**60S ribosomal protein L27a (LOC108351703) in Rattus norvegicus [D3ZI60]**

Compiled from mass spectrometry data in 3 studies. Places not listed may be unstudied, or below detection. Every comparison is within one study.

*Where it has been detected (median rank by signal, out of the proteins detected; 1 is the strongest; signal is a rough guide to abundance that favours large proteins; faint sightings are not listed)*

- PC12 cells  rank 270 of 3600 (1 study)
- cerebral cortex  rank 930 of 3900 (1 study)
- brain  rank 1900 of 3300 (1 study)